== PF3D7_1322200 (TOG domain-containing protein), Plasmodium falciparum ==

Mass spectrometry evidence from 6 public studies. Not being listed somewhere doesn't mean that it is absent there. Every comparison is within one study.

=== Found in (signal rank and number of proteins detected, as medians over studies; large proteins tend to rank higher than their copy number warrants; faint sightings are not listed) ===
- gametocytes — no. 680 of 3300 (2 studies, 280 to 1100)
- cultured cells — no. 1300 of 3800 (2 studies, 1000 to 1500)
- stage V gametocytes — no. 1300 of 2300 (1 study)
- asexual blood stage (Plasmodium falciparum with Homo sapiens) — no. 2800 of 5900 (1 study)

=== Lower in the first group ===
- DPL deletion vs wild type, day 12 [Plasmodium falciparum IGP2 gametocytes in cultured human red blood cells]: 1.6-fold (n=4)

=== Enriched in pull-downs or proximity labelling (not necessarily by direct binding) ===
- SPM3-BirA*-GFP pull-down vs parental control pull-down [streptavidin pull-downs from Plasmodium falciparum 3D7-iGP stage III gametocytes grown in human erythrocytes]: 3-fold (n=3)